Title: XP_003124094.3 (NADH dehydrogenase) in Sus scrofa

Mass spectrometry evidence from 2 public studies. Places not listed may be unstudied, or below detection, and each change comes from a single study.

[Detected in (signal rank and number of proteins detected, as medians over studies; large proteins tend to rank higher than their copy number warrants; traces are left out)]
- heart; no. 310 of 1300 (2 studies, 280 to 340)
- skeletal muscle (thigh); no. 730 of 1700 (1 study)
- skeletal muscle; no. 740 of 1800 (2 studies, 730 to 760)
- skeletal muscle (upper arm); no. 710 of 1600 (1 study)
- triceps brachii muscle; no. 570 of 950 (1 study)

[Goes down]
- skeletal muscle of domestic pigs; DMD exon 52 deletion vs wild type, younger than 1 week: 1.8-fold (n=4)